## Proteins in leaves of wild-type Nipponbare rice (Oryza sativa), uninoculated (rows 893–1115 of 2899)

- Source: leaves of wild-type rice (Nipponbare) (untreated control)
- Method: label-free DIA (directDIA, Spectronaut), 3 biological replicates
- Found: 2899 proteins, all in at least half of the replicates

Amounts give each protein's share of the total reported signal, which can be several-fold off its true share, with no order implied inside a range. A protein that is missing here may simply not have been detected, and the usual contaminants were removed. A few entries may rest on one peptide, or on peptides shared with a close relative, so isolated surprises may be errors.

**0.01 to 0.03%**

| Gene | Protein name |
| --- | --- |
| ABH1 | Nuclear cap-binding protein subunit 1 |
| ADK-A | Adenylate kinase 3 |
| BC1L4 | COBRA-like protein 3 |
| BP-73 | SAP-like protein BP-73 |
| BSL2 | Serine/threonine-protein phosphatase BSL2 homolog |
| CARA | Carbamoyl phosphate synthase small chain, chloroplastic |
| CBP31 | Serine carboxypeptidase-like |
| CDKF-1 | Cyclin-dependent kinase F-1 |
| CESA3 | Probable cellulose synthase A catalytic subunit 3 [UDP-forming] |
| CESA8 | Probable cellulose synthase A catalytic subunit 8 [UDP-forming] |
| Cht11 | Chitinase 11 |
| CLPD1 | Chaperone protein ClpD1, chloroplastic |
| COI2 | Coronatine-insensitive protein homolog 2 |
| CPK15 | Calcium-dependent protein kinase 15 |
| CPK20 | Calcium-dependent protein kinase 20 |
| D14 | Strigolactone esterase D14 |
| ETFA | Electron transfer flavoprotein subunit alpha, mitochondrial |
| GRXS7 | Monothiol glutaredoxin-S7, chloroplastic |
| GWD3 | Phosphoglucan, water dikinase, chloroplastic |
| HGO | Homogentisate 1,2-dioxygenase |
| HSP81-1 | Heat shock protein 81-1 |
| ILL5 | IAA-amino acid hydrolase ILR1-like 5 |
| LAC7 | Laccase-7 |
| LOC_Os03g01222 | (RAP Annotation release2) Formyltetrahydrofolate deformylase family protein |
| LOC_Os03g02030 | Folylpolyglutamate synthase |
| LOC_Os03g02780 | Histone H4 |
| LOC_Os03g04960 | cysteine--tRNA ligase |
| LOC_Os03g08360 | 3-ketoacyl-CoA synthase |
| LOC_Os03g11120 | methionine--tRNA ligase |
| LOC_Os03g12890 | Branched-chain-amino-acid aminotransferase |
| LOC_Os03g14040 | Expressed protein |
| LOC_Os03g14530 | 40S ribosomal protein S20, putative, expressed |
| LOC_Os03g16690 | Os03g0274000 protein |
| LOC_Os03g18020 | Os03g0289400 protein |
| LOC_Os03g19290 | Mitochondrial import inner membrane translocase subunit Tim17/Tim22/Tim23 family protein, putative, expressed |
| LOC_Os03g19400 | Expressed protein |
| LOC_Os03g19760 | HAD-superfamily hydrolase, subfamily IA, variant 3 containing protein, expressed |
| LOC_Os03g21540 | non-specific serine/threonine protein kinase |
| LOC_Os03g21550 | Eukaryotic translation initiation factor 2 subunit beta |
| LOC_Os03g22730 | Nucleolar protein 58 |
| LOC_Os03g23920 | Expressed protein |
| LOC_Os03g23980 | NAD dependent epimerase/dehydratase family protein, expressed |
| LOC_Os03g25620 | Low temperature viability protein, expressed |
| LOC_Os03g27980 | glucan endo-1,3-beta-D-glucosidase |
| LOC_Os03g31170 | Inosine-uridine preferring nucleoside hydrolase family protein, expressed |
| LOC_Os03g32170 | Os03g0436400 protein |
| LOC_Os03g38230 | Membrane-associated zinc metalloprotease family protein, expressed |
| LOC_Os03g39640 | CBS domain containing protein, expressed |
| LOC_Os03g40010 | Expressed protein |
| LOC_Os03g44500 | Serine/threonine-protein phosphatase |
| LOC_Os03g45710 | Ferredoxin |
| LOC_Os03g50160 | Plantacyanin |
| LOC_Os03g50520 | Dynamin-related protein 1C, putative, expressed |
| LOC_Os03g52010 | Lecithin:cholesterol acyltransferase family protein, expressed |
| LOC_Os03g55240 | Cytochrome P450 family protein, expressed |
| LOC_Os03g58130 | Os03g0795500 protein |
| LOC_Os03g58470 | Linker histone H1 and H5 family protein, expressed |
| LOC_Os03g58700 | Vacuolar protein sorting-associated protein 35 |
| LOC_Os03g60380 | NAD dependent epimerase/dehydratase family protein, expressed |
| LOC_Os10g30370 | Splicing factor, CC1-like family protein, expressed |
| LOC_Os10g33630 | Adaptin ear-binding coat-associated protein 2, putative, expressed |
| LOC_Os10g35390 | 1-acyl-sn-glycerol-3-phosphate acyltransferase |
| LOC_Os10g35940 | Folylpolyglutamate synthase |
| LOC_Os10g41030 | Agenet domain containing protein, expressed |
| LOC_Os11g07830 | Dirigent protein |
| LOC_Os11g10520 | Alcohol dehydrogenase 2, putative, expressed |
| LOC_Os11g10750 | Carboxypeptidase |
| LOC_Os11g11990 | NB-ARC domain containing protein, expressed |
| LOC_Os11g16320 | ER membrane protein complex subunit 10 |
| LOC_Os11g16410 | Oxidoreductase, short chain dehydrogenase/reductase family protein, expressed |
| LOC_Os11g24510 | Carboxypeptidase |
| LOC_Os11g25260 | GDA1/CD39 family protein, expressed |
| LOC_Os11g31540 | BRASSINOSTEROID INSENSITIVE 1-associated receptor kinase 1, putative, expressed |
| LOC_Os11g33330 | Xaa-Pro aminopeptidase |
| LOC_Os11g43600 | Os11g0657100 protein |
| LOC_Os11g46900 | Protein kinase domain containing protein |
| LOC_Os12g01260 | Sec61beta family protein, expressed |
| LOC_Os12g07580 | Dirigent protein |
| LOC_Os12g10740 | non-specific serine/threonine protein kinase |
| LOC_Os12g16200 | Glutathione synthetase |
| LOC_Os12g18630 | Expressed protein |
| LOC_Os12g29550 | Expressed protein |
| LOC_Os12g35580 | Riboflavin synthase |
| LOC_Os12g40880 | Os12g0601200 protein |
| MKK1 | Mitogen-activated protein kinase kinase 1 |
| MPK6 | Mitogen-activated protein kinase 6 |
| MST4 | Sugar transport protein MST4 |
| MTK2 | Methylthioribose kinase 2 |
| NCL1 | Sodium/calcium exchanger NCL1 |
| Os01g0622300 | Uroporphyrinogen decarboxylase 1, chloroplastic |
| Os01g0917400 | Zinc finger CCCH domain-containing protein 12 |
| Os02g0139700 | Cycloartenol synthase |
| Os03g0117800 | Protein-ribulosamine 3-kinase, chloroplastic |
| Os03g0216600 | Probable glucan 1,3-alpha-glucosidase |
| Os04g0659500 | Probable protein phosphatase 2C 45 |
| Os07g0549700 | Probable V-type proton ATPase subunit H |
| Os07g0555200 | Eukaryotic translation initiation factor 4G |
| Os08g0433100 | GDT1-like protein 5 |
| Os09g0505700 | Ribulose-phosphate 3-epimerase, cytoplasmic isoform |
| Os09g0553600 | Nicotinate-nucleotide pyrophosphorylase [carboxylating], chloroplastic |
| Os10g0502400 | Glutamyl-tRNA reductase, chloroplastic |
| Os12g0434400 | Putative leucine aminopeptidase 1 |
| OST1A | Dolichyl-diphosphooligosaccharide--protein glycosyltransferase subunit 1A |
| PHT4;4 | Probable anion transporter 4, chloroplastic |
| PPDK2 | Pyruvate, phosphate dikinase 2 |
| RBP-208 | RNA-binding protein 208 |
| RBP-L | RNA-binding protein L |
| RHD3 | Protein ROOT HAIR DEFECTIVE 3 |
| RPL27 | Large ribosomal subunit protein bL27c |
| RSZ23 | Serine/arginine-rich splicing factor RSZ23 |
| SAPK6 | Serine/threonine-protein kinase SAPK6 |
| SECY | Preprotein translocase subunit SECY, chloroplastic |
| SERK2 | LRR receptor kinase SERK2 |
| SNAT1 | Serotonin N-acetyltransferase 1, chloroplastic |
| SSII-2 | Soluble starch synthase 2-2, chloroplastic/amyloplastic |
| TIP1-1 | Probable aquaporin TIP1-1 |
| TPR1 | Protein TPR1 |
| U2AF65A | Splicing factor U2af large subunit A |
| UGLYAH | Probable (S)-ureidoglycine aminohydrolase |

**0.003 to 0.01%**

| Symbol | Protein name |
| --- | --- |
| 4CLL1 | 4-coumarate--CoA ligase-like 1 |
| ACA5 | Calcium-transporting ATPase 5, plasma membrane-type |
| AMT1-1 | Ammonium transporter 1 member 1 |
| API5 | Apoptosis inhibitor 5-like protein API5 |
| ARP7 | Actin-related protein 7 |
| BASS2 | Probable sodium/metabolite cotransporter BASS2, chloroplastic |
| BGLU19 | Beta-glucosidase 19 |
| BGLU22 | Beta-glucosidase 22 |
| BSL1 | Serine/threonine-protein phosphatase BSL1 homolog |
| CAD8B | Probable cinnamyl alcohol dehydrogenase 8B |
| CBP3 | Serine carboxypeptidase 3 |
| CCS | Copper chaperone for superoxide dismutase, chloroplastic |
| CDKF-2 | Putative cyclin-dependent kinase F-2 |
| CESA2 | Probable cellulose synthase A catalytic subunit 2 [UDP-forming] |
| COPT1 | Copper transporter 1 |
| CUL1 | Cullin-1 |
| GLU2 | Endoglucanase 10 |
| KIN14L | Kinesin-like protein KIN-14L |
| LOC_Os03g04370 | Expressed protein |
| LOC_Os03g10370 | Os03g0200800 protein |
| LOC_Os03g11060 | MFP1 attachment factor 1 |
| LOC_Os03g11200 | Os03g0210400 protein |
| LOC_Os03g15740 | Calcium-binding EF hand family protein, putative, expressed |
| LOC_Os03g15900 | SH3 domain containing protein, expressed |
| LOC_Os03g18070 | Omega-3 fatty acid desaturase, chloroplast, putative, expressed |
| LOC_Os03g23909 | Os03g0355200 protein |
| LOC_Os03g24060 | Mitochondrial fission 1 protein |
| LOC_Os03g29730 | Expressed protein |
| LOC_Os03g33580 | Mitotic checkpoint protein BUB3, putative, expressed |
| LOC_Os03g37270 | Os03g0569900 protein |
| LOC_Os03g40670 | glycerophosphodiester phosphodiesterase |
| LOC_Os03g42220 | T-complex protein 1 subunit beta |
| LOC_Os03g44484 | DNA-directed RNA polymerase subunit beta |
| LOC_Os03g46770 | Retrotransposon protein, putative, Ty1-copia subclass, expressed |
| LOC_Os03g48850 | valine--tRNA ligase |
| LOC_Os03g48920 | Expressed protein |
| LOC_Os03g50850 | Splicing factor 3A subunit 3, putative, expressed |
| LOC_Os03g51000 | 3,4-dihydroxy-2-butanone kinase, putative, expressed |
| LOC_Os03g59700 | Peptidyl-prolyl cis-trans isomerase |
| LOC_Os03g61630 | Os03g0831800 protein |
| LOC_Os03g62620 | Os03g0843300 protein |
| LOC_Os03g62670 | Thiopurine S-methyltransferase family protein, expressed |
| LOC_Os03g63390 | Plantacyanin |
| LOC_Os03g63940 | Os03g0856400 protein |
| LOC_Os03g64110 | Os03g0858400 protein |
| LOC_Os09g27210 | phospholipid:diacylglycerol acyltransferase |
| LOC_Os10g09990 | Glycosyltransferase |
| LOC_Os10g11340 | Nitroreductase family protein, putative |
| LOC_Os10g22380 | glutamate--tRNA ligase |
| LOC_Os10g30750 | Appr-1-p processing enzyme family protein, putative, expressed |
| LOC_Os10g34750 | DNA ligase |
| LOC_Os10g35520 | Epoxide hydrolase, putative, expressed |
| LOC_Os10g35810 | Os10g0502000 protein |
| LOC_Os10g37240 | Expressed protein |
| LOC_Os11g03890 | Heterogeneous nuclear ribonucleoprotein, putative, expressed |
| LOC_Os11g06880 | 4-coumarate--CoA ligase |
| LOC_Os11g07470 | Expressed protein |
| LOC_Os11g13670 | Expressed protein |
| LOC_Os11g36340 | Os11g0571900 protein |
| LOC_Os11g36440 | prolycopene isomerase |
| LOC_Os11g39020 | ABC transporter family protein, expressed |
| LOC_Os11g39650 | Os11g0610700 protein |
| LOC_Os11g41130 | Os11g0629200 protein |
| LOC_Os11g43250 | Leucine Rich Repeat family protein, expressed |
| LOC_Os12g08140 | Os12g0181900 protein |
| LOC_Os12g19030 | Copine, putative, expressed |
| LOC_Os12g21870 | Intron maturase, type II family protein, putative, expressed |
| LOC_Os12g21890 | Os12g0407500 protein |
| LOC_Os12g30540 | ubiquitinyl hydrolase 1 |
| LOC_Os12g34380 | Glutathione synthetase |
| LOC_Os12g42550 | Methyl-CpG binding domain containing protein, expressed |
| LTP | Non-specific lipid-transfer protein 1 |
| MTK1 | Methylthioribose kinase 1 |
| MYC2 | Transcription factor MYC2 |
| NIT4 | Bifunctional nitrilase/nitrile hydratase NIT4 |
| Os01g0164600 | Probable protein phosphatase 2C 1 |
| Os01g0184500 | DEAD-box ATP-dependent RNA helicase 39 |
| Os02g0576700 | NAP1-related protein 2 |
| Os03g0268000 | Serine/threonine-protein phosphatase PP1 |
| Os04g0252200 | Probable cleavage and polyadenylation specificity factor subunit 1 |
| Os04g0499300 | Eukaryotic translation initiation factor isoform 4G-1 |
| Os05g0567300 | GTPase ERA-like, chloroplastic |
| Os06g0265000 | Asparagine synthetase [glutamine-hydrolyzing] 2 |
| Os06g0652400 | Probable GDP-L-fucose synthase 1 |
| Os09g0247700 | Auxin transport protein BIG |
| Os09g0533100 | Pantothenate kinase 2 |
| Os11g0599500 | DEAD-box ATP-dependent RNA helicase 52C |
| OSH45 | Homeobox protein knotted-1-like 13 |
| PDF1B | Peptide deformylase 1B, chloroplastic |
| PL10A | DEAD-box ATP-dependent RNA helicase 37 |
| PP2A2 | Serine/threonine-protein phosphatase PP2A-2 catalytic subunit |
| PYRB | Aspartate carbamoyltransferase, chloroplastic |
| PYRC | Dihydroorotase, mitochondrial |
| RBOHB | Respiratory burst oxidase homolog protein B |
| RPN7 | 26S proteasome non-ATPase regulatory subunit 6 |
| SLY1 | SEC1 family transport protein SLY1 |
| Smt1-1 | Cycloartenol-C-24-methyltransferase 1 |
| SPL | Sphingosine-1-phosphate lyase |
| TIFY3 | Protein TIFY 3 |
| TRS120 | Trafficking protein particle complex II-specific subunit 120 homolog |
| U2AF65B | Splicing factor U2af large subunit B |
| UAM2 | Probable inactive UDP-arabinopyranose mutase 2 |
| UREG | Urease accessory protein G |
| VDAC6 | Mitochondrial outer membrane protein porin 6 |